Tpp2 Tripeptidyl-peptidase 2 in Mus musculus [Q64514] (entries 1 to 228 of 457)

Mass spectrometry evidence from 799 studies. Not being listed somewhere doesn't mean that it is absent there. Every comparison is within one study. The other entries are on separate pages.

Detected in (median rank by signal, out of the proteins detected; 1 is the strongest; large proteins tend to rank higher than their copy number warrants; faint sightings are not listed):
B16-F10 cells — rank 68 of 7400 (1 study)
ML-1 cells — rank 75 of 7000 (1 study)
NSC-34 cells — rank 93 of 6300 (1 study)
testis — rank 92 of 4800 (10 studies, middle half 72 to 190)
sperm — rank 100 of 4200 (3 studies, 35 to 100)
B16 cells — rank 120 of 5600 (1 study)
LLC cells — rank 120 of 5500 (1 study)
round spermatids — rank 140 of 6100 (2 studies, 89 to 190)
spermatocytes — rank 160 of 7000 (1 study)
lung fibroblasts — rank 170 of 7100 (1 study)
spinal cord neural stem cells — rank 150 of 5400 (1 study)
KP-1 cells — rank 140 of 3600 (1 study)
cortical astrocytes — rank 210 of 6500 (1 study)
reticulocytes — rank 120 of 2000 (1 study)
lymph node T cells — rank 220 of 7000 (1 study)
KPK cells — rank 160 of 3700 (1 study)
blood myeloid cells — rank 220 of 6000 (1 study)
embryo head — rank 260 of 7400 (1 study)
N9 microglia — rank 250 of 6300 (1 study)
MH22a cells — rank 250 of 6300 (1 study)
alveolar type 2 cells — rank 220 of 3700 (1 study)
T-cell blasts — rank 260 of 4100 (1 study)
anterior presomitic mesoderm — rank 350 of 7500 (1 study)
preosteoclasts — rank 300 of 5600 (1 study)
somites — rank 350 of 7500 (1 study)
muscle satellite cells — rank 220 of 2700 (1 study)
posterior presomitic mesoderm — rank 360 of 7400 (1 study)
spinal cord stem cell cultures — rank 300 of 4900 (1 study)
Th17 cells — rank 300 of 4600 (2 studies, 180 to 420)
cytotoxic T cells — rank 370 of 6600 (5 studies, 310 to 400)
Th2 cells — rank 390 of 7200 (2 studies, 320 to 460)
LM3 cells — rank 360 of 5800 (1 study)
spermatogonia — rank 360 of 5900 (2 studies, 270 to 460)
nucleus pulposus — rank 330 of 4300 (1 study)
mini-oocytes — rank 390 of 6000 (1 study)
fibroblasts — rank 410 of 6400 (2 studies, 220 to 590)
saliva — rank 270 of 2700 (1 study)
cortical neurons (Mus musculus with West Nile virus) — rank 360 of 4800 (1 study)
retinal progenitor cells — rank 360 of 4700 (1 study)
liver sinusoidal endothelial cells — rank 430 of 6500 (1 study)
blood progenitor cells — rank 490 of 8300 (1 study)
pericytes — rank 380 of 5000 (1 study)
Ba/F3 cells — rank 380 of 4900 (3 studies, 370 to 480)
NIH-3T3 cells — rank 360 of 4300 (9 studies, middle half 330 to 540)
diaphragm — rank 430 of 6100 (1 study)
cardiac endothelial cells — rank 260 of 2100 (1 study)
prefrontal cortex — rank 420 of 5600 (4 studies, 200 to 520)
MutuDC cells — rank 460 of 6400 (1 study)
skin fibroblasts — rank 420 of 5400 (1 study)
NCU10K cells — rank 350 of 3600 (1 study)
head — rank 440 of 5800 (1 study)
BMA3.1A7 cells — rank 450 of 5500 (1 study)
induced regulatory T cells — rank 370 of 3800 (1 study)
CLU177 cells — rank 390 of 4100 (1 study)
lens fiber cells — rank 300 of 2300 (1 study)
J774A.1 cells — rank 480 of 5900 (1 study)
E0771 cells — rank 480 of 6000 (1 study)
neocortex — rank 450 of 5100 (1 study)
iKras PDAC cells — rank 460 of 5100 (1 study)
cortico-hippocampal neurons — rank 400 of 3800 (1 study)
pancreatic cancer cells — rank 550 of 7100 (1 study)
hippocampal slice culture — rank 280 of 1800 (1 study)
T cells — rank 530 of 6100 (3 studies, 430 to 760)
activated CD4+ T cells — rank 460 of 4600 (2 studies, 440 to 480)
cultured hippocampal neurons — rank 450 of 4400 (1 study)
MPC3 cells — rank 340 of 2500 (1 study)
activated B cells — rank 600 of 7800 (2 studies, 510 to 690)
midbrain — rank 490 of 5100 (1 study)
colon epithelial cells — rank 530 of 5800 (4 studies, 260 to 1400)
mixed forebrain culture — rank 410 of 3300 (1 study)
bone marrow pro/pre-B cells — rank 470 of 4200 (1 study)
naive CD4+ T cells — rank 430 of 3500 (4 studies, 410 to 610)
lineage-negative bone marrow cells — rank 470 of 4000 (1 study)
dorsal root ganglion — rank 660 of 7900 (3 studies, 280 to 780)
bEnd.3 cells — rank 540 of 5300 (2 studies, 330 to 760)
primary myoblasts — rank 540 of 5000 (2 studies, 430 to 640)
neuroblastoma tumor — rank 690 of 8200 (2 studies, 630 to 760)
CD4+ T cells — rank 620 of 6600 (8 studies, middle half 500 to 870)
embryo — rank 570 of 5400 (2 studies, 430 to 710)
mIMCD-3 cells — rank 550 of 5100 (2 studies, 400 to 710)
natural killer cells — rank 530 of 4600 (2 studies, 350 to 700)
RAW264.7 cells — rank 570 of 5300 (3 studies, 340 to 590)
MEF cells — rank 560 of 5100 (1 study)
AML cells — rank 600 of 5600 (1 study)
cortical neurons — rank 560 of 4900 (9 studies, middle half 370 to 1100)
tenocytes — rank 630 of 6200 (1 study)
full-grown oocytes — rank 460 of 3200 (2 studies, 400 to 520)
gastruloids — rank 590 of 5000 (1 study)
dorsal root ganglion macrophages — rank 360 of 1900 (1 study)
hepatocellular carcinoma tumor — rank 280 of 1100 (1 study)
C2C12 cells — rank 660 of 6100 (2 studies, 600 to 710)
corpus callosum — rank 600 of 5100 (2 studies, 540 to 670)
BV-2 cells — rank 660 of 6000 (5 studies, 300 to 860)
activated splenocytes — rank 620 of 5000 (1 study)
cerebral cortex — rank 590 of 4500 (15 studies, middle half 260 to 890)
medial prefrontal cortex — rank 430 of 2400 (1 study)
lens — rank 500 of 3100 (2 studies, 440 to 550)
lung tumor — rank 640 of 5000 (2 studies, 520 to 760)
MII oocytes — rank 660 of 5200 (3 studies, 440 to 850)
cortical cultures (Mus musculus with Human alphaherpesvirus 1) — rank 580 of 4100 (1 study)
thymus — rank 820 of 7800 (3 studies, 330 to 910)
rectus femoris muscle — rank 480 of 2700 (1 study)
brain — rank 620 of 4400 (45 studies, middle half 470 to 1100)
thalamus — rank 680 of 5200 (2 studies, 300 to 1000)
CT26 cells — rank 430 of 2100 (1 study)
TtT/GF cells — rank 420 of 2000 (1 study)
8-cell embryo — rank 410 of 1900 (4 studies, 300 to 670)
cardiac outflow tract — rank 760 of 6200 (1 study)
immortalized macrophages — rank 560 of 3400 (2 studies, 310 to 820)
mast cells — rank 780 of 6600 (1 study)
Pfa1 embryonic fibroblasts — rank 420 of 1900 (1 study)
embryonic fibroblasts — rank 680 of 4800 (26 studies, middle half 480 to 940)
muscle — rank 580 of 3500 (3 studies, 500 to 610)
late 2-cell embryo — rank 710 of 5200 (2 studies, 570 to 850)
immortalized bone marrow-derived macrophages — rank 650 of 4400 (5 studies, 360 to 690)
ventral tegmental area — rank 560 of 3200 (1 study)
CD8+ T cells — rank 790 of 6500 (15 studies, middle half 560 to 1200)
4-cell embryo — rank 410 of 1700 (4 studies, 290 to 800)
liver endothelial cells — rank 630 of 4100 (1 study)
MIN6 cells — rank 750 of 5600 (2 studies, 590 to 900)
Hoxb8-FL cells — rank 510 of 2600 (1 study)
spleen B cells — rank 770 of 5900 (2 studies, 720 to 820)
Neuro-2a cells — rank 730 of 5200 (4 studies, 580 to 1300)
blood basophils — rank 620 of 3700 (1 study)
spleen — rank 820 of 6300 (12 studies, middle half 630 to 1200)
kidney medullary cells — rank 670 of 4200 (1 study)
cardiomyocytes — rank 440 of 1800 (3 studies, 360 to 610)
cortical cultures — rank 540 of 2700 (2 studies, 470 to 610)
ovary — rank 870 of 6900 (2 studies, 660 to 1100)
spleen T cells — rank 610 of 3300 (1 study)
naive CD8+ T cells — rank 720 of 4700 (2 studies, 410 to 1000)
CGR8 cells — rank 820 of 6000 (1 study)
embryonic stem cells — rank 750 of 5000 (25 studies, middle half 540 to 890)
2-cell embryo — rank 460 of 1800 (2 studies, 360 to 550)
Pfa1 cells — rank 680 of 4100 (1 study)
AML12 cells — rank 800 of 5600 (2 studies, 610 to 980)
bone marrow neutrophils — rank 680 of 4000 (3 studies, 540 to 1900)
neural progenitor cells — rank 730 of 4600 (2 studies, 500 to 970)
striatum — rank 760 of 4900 (10 studies, middle half 660 to 1000)
RAW264.7 cells (Mus musculus with Streptococcus suis) — rank 570 of 2800 (1 study)
germinal vesicle oocytes — rank 670 of 3800 (2 studies, 590 to 740)
pancreatic cancer organoids — rank 780 of 5100 (1 study)
ileum — rank 870 of 6100 (1 study)
neural stem cells — rank 700 of 4000 (3 studies, 670 to 1100)
bone marrow inflammatory monocytes — rank 910 of 6700 (1 study)
B cells — rank 860 of 6000 (3 studies, 150 to 1300)
heart left ventricle — rank 720 of 4200 (5 studies, 390 to 1200)
embryonic cerebral cortex — rank 880 of 6200 (2 studies, 690 to 1100)
late 1-cell embryo — rank 810 of 5200 (2 studies, 640 to 980)
γδT17 cells — rank 880 of 6100 (1 study)
calvarial osteoblasts — rank 800 of 4800 (1 study)
1-cell embryo — rank 510 of 2000 (2 studies, 410 to 620)
bone marrow monocytes — rank 740 of 4100 (1 study)
IMG microglial cells — rank 1000 of 7700 (2 studies, 920 to 1100)
hippocampus — rank 760 of 4200 (44 studies, middle half 540 to 1200)
jejunum — rank 860 of 5400 (3 studies, 310 to 1100)
Y1 cells — rank 690 of 3400 (1 study)
osteoclasts — rank 690 of 3400 (1 study)
pre-B cells — rank 650 of 3000 (2 studies, 240 to 1100)
hepatoma cells — rank 1100 of 8600 (1 study)
distal colon — rank 920 of 6000 (1 study)
dentate gyrus — rank 740 of 3800 (2 studies, 680 to 790)
lung tumor-derived cells — rank 520 of 1800 (1 study)
proximal colon — rank 960 of 5900 (1 study)
frontal cortex — rank 910 of 5400 (2 studies, 910 to 920)
reprogrammed hepatocytes — rank 780 of 3800 (1 study)
Hoxb8-derived macrophages — rank 900 of 5100 (2 studies, 820 to 980)
cancer-associated fibroblasts — rank 940 of 5500 (1 study)
lung neutrophils — rank 810 of 4000 (2 studies, 660 to 950)
peritoneal exudate cells — rank 880 of 4700 (1 study)
preCFU-E bone marrow progenitors — rank 860 of 4400 (1 study)
forebrain — rank 880 of 4700 (2 studies, 790 to 980)
morula — rank 640 of 2400 (4 studies, 350 to 780)
cultured microglia — rank 1100 of 7000 (1 study)
bone marrow-derived macrophages — rank 780 of 3600 (13 studies, middle half 420 to 1000)
back skin — rank 790 of 3600 (1 study)
spinal cord macrophages — rank 1200 of 8400 (1 study)
right atrium — rank 1000 of 5500 (2 studies, 770 to 1200)
left atrium — rank 980 of 5300 (2 studies, 730 to 1200)
lymph node fibroblastic reticular cells — rank 710 of 2800 (1 study)
liver — rank 950 of 4800 (86 studies, middle half 560 to 1200)
hippocampal neurons — rank 1200 of 7300 (2 studies, 1000 to 1300)
bone marrow — rank 920 of 4400 (4 studies, 610 to 1300)
pancreatic islets — rank 1000 of 5700 (6 studies, 450 to 1500)
primary neurons — rank 1300 of 9200 (1 study)
pluripotent stem cells — rank 1200 of 7000 (1 study)
gastrocnemius muscle — rank 820 of 3400 (5 studies, 560 to 1200)
intestinal organoids — rank 950 of 4600 (3 studies, 940 to 2100)
C2C12 myoblasts — rank 590 of 1700 (1 study)
blastocyst — rank 940 of 4300 (4 studies, 700 to 1500)
forearm bone — rank 1100 of 6400 (1 study)
Hoxb8 progenitor cells — rank 1000 of 4800 (1 study)
colon (Mus musculus with Citrobacter rodentium) — rank 1000 of 4700 (1 study)
dendritic cells — rank 340 of 560 (1 study)
heart infarct border zone — rank 790 of 2900 (1 study)
tail tendon — rank 710 of 2300 (1 study)
brainstem — rank 1000 of 5000 (2 studies, 820 to 1300)
preMegE bone marrow progenitors — rank 970 of 4200 (1 study)
peripheral nerve — rank 820 of 2900 (1 study)
femur — rank 1200 of 6200 (1 study)
hypothalamus — rank 1100 of 5000 (8 studies, middle half 980 to 1500)
small intestine — rank 1200 of 6000 (2 studies, 1000 to 1400)
metaphase II oocytes — rank 620 of 1600 (1 study)
synovial fluid — rank 680 of 2000 (1 study)
small cell lung cancer cells — rank 1200 of 5700 (1 study)
triceps brachii muscle — rank 710 of 2000 (1 study)
Hoxb8-derived neutrophils — rank 1000 of 3900 (1 study)
cortex — rank 930 of 3400 (4 studies, 520 to 1800)
calvaria — rank 1100 of 4600 (1 study)
colon epithelium (Mus musculus with Citrobacter rodentium) — rank 1300 of 6300 (1 study)
peritoneal macrophages — rank 1300 of 6800 (1 study)
pelvis — rank 1300 of 6100 (1 study)
peritoneal mast cells — rank 1100 of 4700 (1 study)
flexor digitorum brevis muscle — rank 670 of 1700 (1 study)
forepaw — rank 980 of 3500 (1 study)
C2C12 myotubes — rank 1000 of 3700 (4 studies, 740 to 1700)
large intestine — rank 1400 of 7300 (1 study)
pancreatic epithelial cells — rank 1200 of 5400 (1 study)
nucleus accumbens — rank 990 of 3500 (2 studies, 860 to 1100)
mammary tumor cells — rank 880 of 2700 (1 study)
intestine — rank 1300 of 6000 (4 studies, 640 to 3200)
oocytes — rank 770 of 2000 (7 studies, 340 to 980)
skeletal muscle fibers — rank 700 of 1700 (2 studies, 620 to 770)
macrophages — rank 1300 of 5500 (2 studies, 1000 to 1500)
oocytes and preimplantation embryos — rank 880 of 2600 (1 study)
splenic CD4+ T cells — rank 700 of 1700 (1 study)
glomeruli — rank 1700 of 9700 (1 study)
pulmonary artery smooth muscle cells — rank 810 of 2200 (1 study)